**Non-POU domain-containing octamer-binding protein (NONO), Homo sapiens (entries 1 to 253 of 1267)**

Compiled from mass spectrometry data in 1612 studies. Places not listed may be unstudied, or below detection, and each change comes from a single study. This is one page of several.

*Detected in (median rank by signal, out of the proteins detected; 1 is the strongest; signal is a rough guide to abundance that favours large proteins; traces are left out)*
MUTZ-3 cells  rank 10 of 4200 (1 study)
B-ALL cells  rank 9 of 1800 (1 study)
neurons  rank 19 of 5800 (1 study)
double-positive cells  rank 21 of 5800 (1 study)
HEK293T cells (Homo sapiens with Human immunodeficiency virus 1)  rank 9 of 800 (1 study)
H9 embryonic stem cells  rank 29 of 4600 (1 study)
HEK293T cells (Homo sapiens with Human immunodeficiency virus 2)  rank 14 of 820 (1 study)
SNU-423 cells  rank 40 of 6600 (1 study)
Hep3B2.1-7 cells  rank 40 of 6600 (1 study)
telencephalic organoids  rank 38 of 5900 (1 study)
D283 Med cells  rank 49 of 9600 (1 study)
iPSC-derived cardioids  rank 39 of 4600 (1 study)
neural progenitor cells  rank 44 of 5700 (5 studies, 23 to 390)
OMM2.3 cells  rank 35 of 3300 (1 study)
acute myeloid leukemia cells  rank 40 of 4300 (1 study)
NCI-H23 cells  rank 45 of 5400 (2 studies, 29 to 61)
neural stem cell spheroids  rank 40 of 2600 (1 study)
HSC-6 cells  rank 45 of 3200 (1 study)
pancreatic neuroendocrine neoplasm  rank 67 of 7000 (1 study)
MAST109 cells  rank 75 of 8700 (1 study)
MD55A3 cells  rank 71 of 7700 (1 study)
Mast97 cells  rank 77 of 8700 (1 study)
1411H cells  rank 38 of 2100 (1 study)
RH36 cells  rank 55 of 4300 (1 study)
Flp-In 293 cells  rank 74 of 7700 (1 study)
CD34+ hematopoietic stem/progenitor cells  rank 71 of 7000 (1 study)
osteosarcoma cells  rank 73 of 7100 (1 study)
medulloblastoma tumor  rank 79 of 8300 (1 study)
KCNR cells  rank 85 of 8700 (1 study)
T-ALL cells  rank 63 of 4800 (2 studies, 31 to 95)
spleen  rank 52 of 3200 (1 study)
cortical plate  rank 47 of 2600 (1 study)
brainstem organoids  rank 52 of 3000 (1 study)
SKOV3-IP1 cells  rank 76 of 6300 (1 study)
medulloblastoma  rank 84 of 7700 (2 studies, 71 to 98)
embryoid bodies  rank 84 of 7200 (1 study)
CD4+ CAR-T cells  rank 71 of 5100 (1 study)
Ewing sarcoma cells  rank 85 of 7300 (1 study)
SK-N-BE(2) cells  rank 80 of 6600 (2 studies, 61 to 100)
naive pluripotent stem cells  rank 66 of 4300 (1 study)
cortical neurons  rank 47 of 2200 (1 study)
KBM-7 cells  rank 88 of 7500 (1 study)
SaOS-2 cells  rank 87 of 7000 (1 study)
SK-N-BE(2) cells (Homo sapiens with Human alphaherpesvirus 3)  rank 79 of 5600 (1 study)
TEX cells  rank 87 of 6800 (1 study)
Merkel cell carcinoma xenograft tumor (Homo sapiens with Mus musculus)  rank 110 of 11000 (1 study)
HAP1 cells  rank 90 of 7000 (12 studies, middle half 62 to 110)
Expi293F cells  rank 63 of 3400 (1 study)
embryonic stem cells  rank 92 of 7100 (6 studies, 30 to 330)
HSMM-C3 cells  rank 71 of 4100 (1 study)
ERα-CALUX cells  rank 76 of 4700 (1 study)
giant cell tumor of bone cells  rank 93 of 7000 (1 study)
SK-N-SH cells  rank 65 of 3300 (1 study)
iPSC-derived podocytes  rank 66 of 3400 (1 study)
U1 cells (Homo sapiens with Human immunodeficiency virus 1)  rank 91 of 6400 (1 study)
iPSC-derived astrocytes (Homo sapiens with JC polyomavirus)  rank 99 of 7600 (1 study)
BT-549 cells  rank 88 of 5900 (4 studies, 70 to 340)
JeKo-1 cells  rank 86 of 5500 (1 study)
fibroblasts (Homo sapiens with Human betaherpesvirus 5)  rank 96 of 6900 (1 study)
gastric cancer cell lines  rank 100 of 7500 (1 study)
HEK293 Flp-In cells  rank 110 of 8400 (1 study)
C-28/I2 cells  rank 74 of 3800 (1 study)
Hs 578T cells  rank 91 of 5600 (2 studies, 90 to 92)
OCI-Ly1 cells  rank 110 of 7900 (1 study)
fibroblasts (Homo sapiens with Murine respirovirus)  rank 100 of 7300 (1 study)
SK-MEL-239 cells  rank 84 of 4700 (1 study)
LNCaP-abl cells  rank 54 of 1900 (1 study)
peripheral blood AML blasts  rank 93 of 5500 (1 study)
iPSC-derived cardiac cells  rank 100 of 6800 (1 study)
LS180 cells  rank 130 of 11000 (1 study)
NCI-H929 cells  rank 120 of 8500 (1 study)
BxPC-3 cells  rank 74 of 3300 (3 studies, 74 to 170)
Calu-3 cells  rank 110 of 7400 (2 studies, 36 to 190)
293T cells (Homo sapiens with Severe acute respiratory syndrome coronavirus 2)  rank 110 of 7600 (1 study)
WM-266-4 cells  rank 65 of 2500 (1 study)
MOLT-4 cells  rank 98 of 5600 (2 studies, 45 to 150)
T2 cells  rank 91 of 4700 (1 study)
MDA-MB-435 cells  rank 60 of 2000 (1 study)
A549 cells (Homo sapiens with Human adenovirus C serotype 5)  rank 100 of 5600 (1 study)
glioblastoma stem cells  rank 72 of 2900 (2 studies, 57 to 88)
SK-MEL-28 cells  rank 110 of 7000 (2 studies, 98 to 130)
prostate cancer organoids  rank 110 of 7100 (1 study)
luminal progenitor cells  rank 100 of 5800 (1 study)
tumor  rank 110 of 6200 (1 study)
frontal lobe  rank 74 of 3000 (1 study)
1BR3-hTERT cells  rank 120 of 7400 (1 study)
SK-N-SH cells (Homo sapiens with Japanese encephalitis virus)  rank 77 of 3200 (1 study)
N/TERT-1 keratinocytes  rank 110 of 6900 (1 study)
SCC-25 cells  rank 78 of 3300 (1 study)
VCaP cells  rank 110 of 6300 (2 studies, 86 to 130)
SH-SY5Y cells  rank 120 of 7100 (16 studies, middle half 70 to 150)
A673 cells  rank 110 of 5900 (2 studies, 90 to 130)
OVCAR-3 cells  rank 120 of 7300 (3 studies, 96 to 460)
T-REx-293 cells  rank 120 of 7100 (2 studies, 100 to 140)
IMR-32 cells  rank 80 of 3200 (1 study)
bone marrow leukemic blasts  rank 67 of 2200 (1 study)
PEO1 cells  rank 120 of 6300 (1 study)
trophectoderm-like cells  rank 140 of 8600 (1 study)
KYSE-270 cells  rank 130 of 8300 (1 study)
gastric tumor tissue immune cells  rank 59 of 1600 (1 study)
iPSC-derived neural cells  rank 130 of 8300 (1 study)
induced neurons  rank 110 of 5900 (5 studies, 79 to 390)
SK-MEL-2 cells  rank 120 of 6600 (1 study)
low-grade serous ovarian carcinoma cell lines  rank 110 of 5500 (1 study)
SW480 cells  rank 120 of 6500 (9 studies, middle half 120 to 180)
1321N1 cells  rank 160 of 11000 (1 study)
iPSC-derived dopaminergic neurons  rank 140 of 8800 (1 study)
HPB-ALL cells  rank 87 of 3200 (1 study)
proximal tubular epithelial cells  rank 120 of 6400 (1 study)
Huh7 cells (Homo sapiens with MERS coronavirus)  rank 130 of 6900 (1 study)
JJN-3 cells  rank 140 of 8400 (1 study)
SW620 cells  rank 110 of 5000 (6 studies, 76 to 140)
iPSC-derived neuronal cells  rank 140 of 7600 (1 study)
SK-N-SH cells (Homo sapiens with West Nile virus)  rank 90 of 3200 (1 study)
NBL-S cells  rank 100 of 3900 (1 study)
diffuse intrinsic pontine glioma cells  rank 82 of 2600 (1 study)
SEM cells  rank 140 of 8100 (1 study)
peripheral blood leukemia cells  rank 120 of 5600 (3 studies, 94 to 140)
astrocytes (Homo sapiens with Human immunodeficiency virus 1 with Severe acute respiratory syndrome coronavirus 2)  rank 120 of 5600 (1 study)
cerebral organoids  rank 120 of 5400 (9 studies, middle half 100 to 140)
RMG-1 cells  rank 82 of 2500 (1 study)
CHME3 cells  rank 100 of 3800 (1 study)
U2OS cells  rank 110 of 4800 (20 studies, middle half 86 to 250)
breast cell lines  rank 79 of 2300 (1 study)
293T cells  rank 120 of 5400 (2 studies)
K029A cells  rank 130 of 6600 (1 study)
thymus  rank 91 of 3100 (1 study)
ventricular zone  rank 84 of 2600 (1 study)
HEK293 cells  rank 120 of 5400 (53 studies, middle half 83 to 190)
neuroblastoma cells  rank 87 of 2700 (2 studies, 65 to 110)
iPSC-derived neurons  rank 140 of 6800 (6 studies, 17 to 350)
DKFZ-BT40 cells  rank 130 of 5600 (1 study)
NLF cells  rank 100 of 3600 (1 study)
RD cells (Homo sapiens with Enterovirus A71)  rank 87 of 2600 (1 study)
HK-2 cells  rank 120 of 4600 (2 studies, 110 to 120)
HFFF2 cells (Homo sapiens with Human betaherpesvirus 5)  rank 140 of 6800 (1 study)
Ewing sarcoma xenograft tumors (Homo sapiens with Mus musculus)  rank 130 of 5600 (1 study)
pancreatic cancer cells  rank 140 of 6300 (3 studies, 130 to 360)
umbilical cord blood  rank 81 of 2200 (1 study)
hESC-derived organoids  rank 150 of 7200 (1 study)
AC16 cells  rank 140 of 6500 (2 studies, 120 to 160)
Purkinje cells  rank 100 of 3400 (1 study)
WM239A cells  rank 150 of 7200 (1 study)
Huh7 cells (Homo sapiens with Severe acute respiratory syndrome coronavirus 2)  rank 140 of 5900 (2 studies, 100 to 170)
A549 cells (Homo sapiens with Influenza A virus)  rank 150 of 7100 (4 studies, 78 to 290)
BE(2)-C cells  rank 130 of 5400 (2 studies, 69 to 200)
PC-3 and PC-3M cells  rank 93 of 2600 (1 study)
gastric tumor tissue  rank 70 of 1500 (1 study)
SUP-T1 cells  rank 94 of 2700 (2 studies, 74 to 120)
mobilized peripheral blood CD34+ cells  rank 170 of 8300 (1 study)
2102Ep cells  rank 100 of 3200 (1 study)
OVCAR-8 cells  rank 140 of 6000 (3 studies, 130 to 440)
BJ-5ta cells  rank 150 of 6400 (1 study)
patient-derived glioblastoma cells  rank 120 of 4100 (1 study)
pericytes  rank 150 of 6500 (1 study)
SCC13 cells  rank 120 of 4400 (1 study)
LPS141 cells  rank 150 of 6600 (1 study)
melanoma tumor  rank 97 of 2700 (1 study)
KM12 cells  rank 140 of 5500 (2 studies, 130 to 150)
SF188 cells  rank 98 of 2800 (1 study)
CD4+ T cells  rank 97 of 2700 (5 studies, 59 to 520)
NT2 cells  rank 150 of 6100 (2 studies, 110 to 190)
OE19 cells  rank 110 of 3200 (1 study)
Huh7 xenograft tumor (Homo sapiens with Mus musculus)  rank 120 of 4400 (1 study)
valve interstitial cells  rank 160 of 7600 (1 study)
Calu-3 cells (Homo sapiens with Severe acute respiratory syndrome coronavirus 2)  rank 160 of 7400 (4 studies, 59 to 250)
astrocytes (Homo sapiens with Severe acute respiratory syndrome coronavirus 2)  rank 140 of 5600 (1 study)
MelJuSo cells  rank 140 of 5000 (2 studies, 110 to 160)
LNCaP AI cells  rank 160 of 6700 (1 study)
A549-ACE2 cells  rank 140 of 5700 (3 studies, 140 to 360)
HFFF2 cells  rank 160 of 6700 (1 study)
LUHMES cells  rank 130 of 4700 (2 studies, 71 to 200)
SW1463 cells  rank 180 of 8600 (1 study)
LM3 cells  rank 140 of 5300 (1 study)
HEK293T cells  rank 140 of 5100 (48 studies, middle half 83 to 220)
AC16 cells (Homo sapiens with Severe acute respiratory syndrome coronavirus 2)  rank 130 of 4400 (1 study)
TIG-3 cells  rank 160 of 6700 (1 study)
SNU-C5 cells (Homo sapiens with Escherichia coli)  rank 190 of 9100 (1 study)
renal proximal tubular epithelial cells (Homo sapiens with BK polyomavirus)  rank 170 of 7500 (1 study)
A549-ACE2 cells (Homo sapiens with Severe acute respiratory syndrome coronavirus 2)  rank 150 of 5700 (3 studies, 150 to 380)
circulating osteoprogenitor cells  rank 110 of 2900 (1 study)
induced pluripotent stem cells  rank 170 of 7000 (20 studies, middle half 86 to 200)
ME-1 cells  rank 150 of 5800 (1 study)
colon cancer cells  rank 160 of 6100 (1 study)
ARPE-19 cells  rank 160 of 6600 (2 studies, 130 to 190)
renal proximal tubular epithelial cells  rank 180 of 7500 (1 study)
CD34+ bone marrow cells  rank 130 of 4100 (1 study)
glioma stem cells  rank 170 of 7000 (3 studies, 110 to 210)
Panc 10.05 cells  rank 150 of 5500 (1 study)
lung airway cells  rank 79 of 1500 (1 study)
RPMI-8226 cells  rank 140 of 4900 (3 studies, 100 to 180)
Huh7 cells  rank 170 of 6500 (14 studies, middle half 110 to 210)
naive T cells  rank 150 of 5400 (1 study)
SiHa cells (Homo sapiens with Human papillomavirus type 16)  rank 130 of 3900 (1 study)
prostate cancer cells  rank 140 of 4500 (4 studies, 78 to 220)
KG-1 cells  rank 160 of 6000 (1 study)
DKFZ-BT66 cells  rank 160 of 5700 (1 study)
SNU-C5 cells  rank 190 of 8000 (1 study)
TT cells  rank 190 of 8100 (1 study)
pluripotent stem cell-derived neurons  rank 130 of 4100 (1 study)
iPSC-derived cortical neurons  rank 160 of 5500 (2 studies, 130 to 180)
A431/CCKBR cells  rank 120 of 3500 (1 study)
OV231 cells  rank 180 of 7200 (1 study)
neural stem cells  rank 190 of 8400 (2 studies, 130 to 250)
LOUCY cells  rank 130 of 3600 (1 study)
RD cells  rank 190 of 7700 (2 studies, 54 to 320)
CuFi-5 cells  rank 130 of 3700 (1 study)
cervical squamous cell carcinoma cells  rank 170 of 6300 (1 study)
HCC827 cells  rank 140 of 4500 (2 studies, 76 to 210)
Huh7 cells (Homo sapiens with SARS coronavirus)  rank 170 of 6500 (1 study)
SK-N-BE(2)-C cells  rank 150 of 4700 (1 study)
kidney organoids  rank 130 of 3800 (2 studies, 110 to 160)
iPSC-derived cardiomyocyte differentiation culture  rank 140 of 4400 (1 study)
Mono-Mac-6 cells  rank 170 of 6000 (1 study)
pericytes (Homo sapiens with Severe acute respiratory syndrome coronavirus 2)  rank 180 of 6500 (1 study)
NALM-6 cells  rank 200 of 8100 (1 study)
urothelial cells (Homo sapiens with BK polyomavirus)  rank 190 of 7500 (1 study)
A549-hACE2 cells (Homo sapiens with Severe acute respiratory syndrome coronavirus 2)  rank 180 of 6700 (1 study)
A549-hACE2 cells  rank 180 of 6700 (1 study)
skeletal muscle organoids  rank 67 of 920 (1 study)
QBI-293 cells  rank 180 of 7000 (1 study)
olfactory neuroepithelial cells  rank 120 of 2900 (1 study)
brain organoids (Homo sapiens with Oropouche virus)  rank 160 of 5200 (1 study)
H1792 cells  rank 120 of 2900 (1 study)
KM12C cells  rank 180 of 6800 (1 study)
KMS-34 cells  rank 150 of 4700 (1 study)
pericytes (Homo sapiens with Human immunodeficiency virus 1 with Severe acute respiratory syndrome coronavirus 2)  rank 180 of 6500 (1 study)
COR-L24 cells  rank 210 of 8500 (1 study)
urothelial cells  rank 200 of 7500 (1 study)
OECM-1 cells  rank 180 of 6700 (1 study)
HFFF-TERT fibroblasts (Homo sapiens with Human betaherpesvirus 5)  rank 190 of 7000 (2 studies, 180 to 200)
ALL-SIL cells  rank 130 of 3300 (1 study)
colorectal adenoma  rank 160 of 5200 (2 studies, 51 to 280)
KM12SM cells  rank 190 of 6700 (1 study)
BPH1 cells  rank 91 of 1600 (1 study)
leukemic stem/progenitor cells  rank 200 of 7800 (1 study)
pancreatic duct-like organoids  rank 160 of 5200 (2 studies, 120 to 210)
SW480 and SW620 cells  rank 140 of 3700 (1 study)
U-937 cells  rank 160 of 4900 (7 studies, 68 to 1500)
HFF-1 cells (Homo sapiens with Human betaherpesvirus 5)  rank 160 of 5100 (1 study)
RS4;11 cells  rank 180 of 5800 (1 study)
retinal pigment epithelium  rank 200 of 7100 (1 study)
kidney tubules  rank 160 of 5000 (1 study)
iPSC-derived cardiomyocytes  rank 160 of 4600 (8 studies, middle half 110 to 250)
NB1 cells  rank 210 of 8300 (2 studies, 120 to 310)
KG-1a cells  rank 180 of 6000 (1 study)
MM.1S cells  rank 180 of 5600 (8 studies, middle half 120 to 320)
HK-2 cells (Homo sapiens with Severe acute respiratory syndrome coronavirus 2)  rank 160 of 4300 (1 study)
KM12L4a cells  rank 180 of 5600 (1 study)
iPSC-derived endothelial cells  rank 190 of 6700 (1 study)
SET-2 cells  rank 180 of 5900 (1 study)
OCI cells  rank 130 of 2900 (1 study)
honeycomb cyst airway  rank 140 of 3500 (1 study)